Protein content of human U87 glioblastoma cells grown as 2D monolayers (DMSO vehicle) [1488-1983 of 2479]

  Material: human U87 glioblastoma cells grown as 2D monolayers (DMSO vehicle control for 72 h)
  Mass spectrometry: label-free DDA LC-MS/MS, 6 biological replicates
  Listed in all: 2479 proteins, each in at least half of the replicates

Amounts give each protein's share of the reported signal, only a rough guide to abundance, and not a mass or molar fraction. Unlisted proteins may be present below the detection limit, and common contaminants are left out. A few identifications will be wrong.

rank	gene	amount (ppm)
1488	RPP40	40
1489	GRHPR	40
1490	TPP2	40
1491	LSM6	40
1492	CDK9	40
1493	LIMS1	40
1494	WDR75	40
1495	STK10	40
1496	PABPC1	40
1497	VBP1	40
1498	H1-0	40
1499	SV2A	40
1500	CPSF1	40
1501	SPTB	40
1502	TMX2	40
1503	MYO9B	39
1504	AK4	39
1505	FUNDC2	39
1506	GAA	39
1507	ELOC	39
1508	TXLNA	39
1509	MRE11	39
1510	ANXA3	39
1511	HACD3	39
1512	CMAS	39
1513	IDH3G	39
1514	SEH1L	39
1515	ATP5MG	39
1516	ELMOD2	39
1517	TXNDC5	38
1518	RRAD	38
1519	TMEM43	38
1520	PPP5C	38
1521	REXO2	38
1522	IMP3	38
1523	IL1B	38
1524	POP1	38
1525	DPM3	38
1526	ACYP1	38
1527	PAK2	38
1528	AP1B1	38
1529	CDK1	38
1530	SAE1	38
1531	ERAP1	38
1532	NOLC1	38
1533	SYVN1	37
1534	GTF2F1	37
1535	EIF4B	37
1536	SSBP1	37
1537	THUMPD1	37
1538	MCTP2	37
1539	SEC11A	37
1540	CIAO1	37
1541	UQCRC1	37
1542	CTNND1	37
1543	MRTO4	37
1544	ERMP1	37
1545	SAR1A	37
1546	UBLCP1	37
1547	SIGMAR1	37
1548	HIP1	37
1549	PITRM1	36
1550	RBM12	36
1551	H1-4	36
1552	EML4	36
1553	SAMHD1	36
1554	LARP1	36
1555	ELP1	36
1556	NF1	36
1557	KIF13B	36
1558	PAPSS1	36
1559	MRPS30	36
1560	COPS7A	36
1561	HNRNPD	36
1562	NDUFA4	36
1563	PRPS2	36
1564	ADI1	36
1565	NCAPD2	35
1566	H2AC21	35
1567	BSCL2	35
1568	S100A4	35
1569	RTF1	35
1570	TRIP12	35
1571	GTF2I	35
1572	P4HA2	35
1573	HEATR1	35
1574	EMC8	35
1575	CSF3	35
1576	CKAP5	35
1577	PDCD4	35
1578	PELP1	34
1579	CTNNA1	34
1580	RANBP2	34
1581	CUL5	34
1582	CSK	34
1583	SRP54	34
1584	BCAP29	34
1585	PHB1	34
1586	MAMDC2	34
1587	CACYBP	34
1588	PDHA1	34
1589	STOM	34
1590	PLSCR3	34
1591	RPL36A	34
1592	CYRIB	33
1593	MRPS2	33
1594	IARS2	33
1595	MAN2A1	33
1596	NDUFC2	33
1597	ABCB7	33
1598	GFUS	33
1599	RICTOR	33
1600	MAPK14	33
1601	RRAGA	33
1602	HNRNPA3	32
1603	AP3M1	32
1604	PRPF38A	32
1605	GET3	32
1606	ATG3	32
1607	SRM	32
1608	PPM1B	32
1609	MRPL17	32
1610	NXF1	31
1611	CD151	31
1612	GATD3B	31
1613	PTPN12	31
1614	SAMD9L	31
1615	MOV10	31
1616	ACBD5	31
1617	FDFT1	31
1618	GALM	31
1619	CTTN	31
1620	GRSF1	31
1621	VPS29	31
1622	ANKZF1	31
1623	PURA	31
1624	CSNK1A1	31
1625	MTPAP	31
1626	DDX18	31
1627	MAP2K2	31
1628	PDS5B	31
1629	RAB6C	31
1630	H1-3	30
1631	ELAC2	30
1632	TTLL12	30
1633	NUCKS1	30
1634	NIPSNAP2	30
1635	SPCS1	30
1636	GIPC1	30
1637	PPIG	30
1638	RRP1B	30
1639	COX7C	30
1640	EBNA1BP2	30
1641	OGFR	30
1642	GABARAPL1	30
1643	PGAM5	30
1644	UNC50	30
1645	TOMM20	29
1646	SLAIN2	29
1647	TRMT10C	29
1648	NRM	29
1649	MFSD10	29
1650	PHF5A	29
1651	PLCB3	29
1652	MAPK9	29
1653	ASCC1	29
1654	RFC3	29
1655	ALYREF	29
1656	ISOC1	28
1657	LYAR	28
1658	TBC1D4	28
1659	MRPS15	28
1660	FMR1	28
1661	MARCHF5	28
1662	HLTF	28
1663	CYB5B	28
1664	FAM91A1	28
1665	SMC4	28
1666	NDUFB3	28
1667	CLSTN1	28
1668	SUB1	28
1669	FAM3C	28
1670	SH3GL1	27
1671	MMS19	27
1672	RCC2	27
1673	SNRPB	27
1674	SLC2A1	27
1675	RBM8A	27
1676	PUM3	27
1677	DRG1	27
1678	P0DOX6	27
1679	AKR1A1	27
1680	RAB27B	27
1681	MT-ATP6	27
1682	PRRC2C	27
1683	GDA	27
1684	TBC1D15	27
1685	PMVK	27
1686	SCO1	27
1687	HNRNPL	26
1688	KHSRP	26
1689	SRSF1	26
1690	MFSD11	26
1691	ATP6AP1	26
1692	AIMP1	26
1693	GHITM	26
1694	OGA	26
1695	PPCS	26
1696	APP	26
1697	PWP2	26
1698	TNKS1BP1	26
1699	SRPK2	26
1700	ACAA2	26
1701	UPP1	26
1702	EXOC3	25
1703	PPM1G	25
1704	ACADM	25
1705	PTTG1IP	25
1706	WNK1	25
1707	LAP3	25
1708	IGBP1	25
1709	PHPT1	25
1710	TRAM2	25
1711	VTA1	25
1712	COL5A1	25
1713	GNL2	25
1714	USP24	25
1715	PRKAG1	25
1716	PSMB1	25
1717	GBP2	25
1718	PDE3A	25
1719	UMPS	25
1720	DHX36	25
1721	PNPLA7	25
1722	ECPAS	25
1723	UAP1L1	25
1724	UBE2NL	25
1725	CYBC1	24
1726	MTHFD2	24
1727	PPP1R7	24
1728	COX15	24
1729	ALDH2	24
1730	WDR77	24
1731	PDCD10	24
1732	RPA2	24
1733	TCOF1	24
1734	UBR1	24
1735	IFIT5	24
1736	HLA-DRB1	24
1737	IMPDH2	24
1738	CFL2	24
1739	SHMT1	24
1740	CPSF6	24
1741	ADO	24
1742	PDCD11	24
1743	MAP1LC3B	24
1744	HACD2	24
1745	AGPAT3	24
1746	FAM98A	24
1747	GOPC	24
1748	ERGIC2	24
1749	TMEM214	24
1750	RAB12	24
1751	GPAT3	24
1752	ATP6V1E2	24
1753	SRPRB	23
1754	ITPR3	23
1755	PLA2G4A	23
1756	STRAP	23
1757	COX7A2L	23
1758	U2AF1	23
1759	EMC3	23
1760	TMEM165	23
1761	PCYOX1	23
1762	RAB3B	23
1763	ZNF326	23
1764	DDX17	23
1765	DDX21	23
1766	DHRS7B	23
1767	CD70	23
1768	GNG5	23
1769	LASP1	23
1770	ENOPH1	23
1771	ARL1	23
1772	ROCK2	23
1773	RPL26L1	23
1774	PPP2R5E	23
1775	COMMD1	23
1776	DOCK5	22
1777	FOXRED1	22
1778	SHROOM1	22
1779	HSPH1	22
1780	SUCLG1	22
1781	LPGAT1	22
1782	AK1	22
1783	HYOU1	22
1784	SEM1	22
1785	PRPSAP2	22
1786	MPC1	22
1787	JMJD6	22
1788	ADCY8	22
1789	GPS1	22
1790	MOB3A	21
1791	GMDS	21
1792	ARMC9	21
1793	TP53BP1	21
1794	GTF2F2	21
1795	COG8	21
1796	TCERG1	21
1797	UBE2V1	21
1798	ARHGEF6	21
1799	MAN1B1	21
1800	AAR2	21
1801	TBC1D8B	21
1802	UCK2	21
1803	SLC25A12	21
1804	FBXO7	21
1805	CAST	21
1806	NELFE	21
1807	EEF1D	21
1808	PCNP	21
1809	NUP85	21
1810	DDX46	21
1811	CCDC124	21
1812	CAPZA2	21
1813	MRPL22	21
1814	TPD52	21
1815	CDK7	21
1816	OAT	20
1817	SH3BGRL3	20
1818	ABHD14B	20
1819	RPS27L	20
1820	GPC6	20
1821	RAC2	20
1822	YES1	20
1823	FERMT3	20
1824	NDUFB4	20
1825	MYL6	20
1826	ABCF1	20
1827	KLC2	20
1828	SUCLA2	20
1829	MFN2	20
1830	OASL	20
1831	ANP32A	20
1832	MANF	20
1833	ZC3HAV1	20
1834	SNX9	20
1835	NUP210	20
1836	ATP1B1	20
1837	SMCHD1	20
1838	SEC24A	20
1839	COPZ2	20
1840	PSMD14	19
1841	DDB2	19
1842	PDPR	19
1843	PEBP1	19
1844	CLTA	19
1845	RFT1	19
1846	NRP2	19
1847	TMEM160	19
1848	GSTZ1	19
1849	NOC2L	19
1850	COX20	19
1851	MAGED2	19
1852	SSR1	19
1853	MINK1	19
1854	UTP6	19
1855	PITPNM1	19
1856	RTCA	19
1857	SF3B6	19
1858	CLEC16A	19
1859	SEC62	19
1860	DPY30	19
1861	FNTB	19
1862	GNB2	19
1863	STXBP3	19
1864	ANXA11	18
1865	SLC35F6	18
1866	CDK11A	18
1867	LANCL1	18
1868	DYM	18
1869	FMNL3	18
1870	RAB5A	18
1871	UCKL1	18
1872	SRSF11	18
1873	LANCL2	18
1874	SPG7	18
1875	STK4	18
1876	MYL12B	18
1877	VAT1L	18
1878	HCFC1	18
1879	PPL	18
1880	NRBP1	18
1881	M6PR	18
1882	ACTA1	18
1883	C4BPA	18
1884	TUBB2A	18
1885	SREK1	18
1886	CHAMP1	18
1887	COPS4	18
1888	EMC2	18
1889	ANO6	18
1890	PGK2	17
1891	ALDOC	17
1892	IRF2BP2	17
1893	PLXNB2	17
1894	MYDGF	17
1895	TNPO2	17
1896	FUT8	17
1897	PLD3	17
1898	LSM3	17
1899	PSMA6	17
1900	SERPINH1	17
1901	GTF3C5	17
1902	GLA	17
1903	MAT2A	17
1904	PAIP1	17
1905	RBM4	17
1906	RBM14	17
1907	PNN	17
1908	RNF20	17
1909	CNPY2	16
1910	CTSB	16
1911	PIGU	16
1912	GSTK1	16
1913	SULT1A4	16
1914	TCAF1	16
1915	IPO4	16
1916	RCC1	16
1917	POLD1	16
1918	GMPS	16
1919	NUP155	16
1920	GALK1	16
1921	ITCH	16
1922	PNPT1	16
1923	EIF2AK2	16
1924	DGUOK	16
1925	ACIN1	16
1926	SMC2	16
1927	POTEF	16
1928	SMU1	16
1929	CAT	16
1930	GNPDA2	15
1931	PPA1	15
1932	CKB	15
1933	DBR1	15
1934	SLC25A6	15
1935	CSPG4	15
1936	G3BP2	15
1937	GSTT1	15
1938	ADGRE5	15
1939	PPP6R3	15
1940	SRSF7	15
1941	LNPK	15
1942	HSD11B1	15
1943	PIK3C3	15
1944	CDC23	15
1945	GDI1	15
1946	HEXA	15
1947	ERCC2	15
1948	NSA2	15
1949	PRMT5	15
1950	BMS1	15
1951	DDX24	15
1952	NRDC	15
1953	H2AZ2	15
1954	DNAJB14	15
1955	SDC2	15
1956	DNPH1	14
1957	ZNF207	14
1958	HDGFL2	14
1959	ICAM1	14
1960	ORC5	14
1961	NAE1	14
1962	AURKA	14
1963	PMPCB	14
1964	SNX27	14
1965	LARS2	14
1966	FUBP1	14
1967	UTY	14
1968	IGF2BP3	14
1969	AK3	14
1970	VAPB	14
1971	SEC16A	14
1972	CPOX	14
1973	DDRGK1	14
1974	SURF6	14
1975	SERPINE1	14
1976	GALNT10	14
1977	U2AF2	14
1978	BANF1	14
1979	PABPC4	14
1980	MAD2L1	14
1981	GSTM3	14
1982	PLBD2	14
1983	SRSF6	14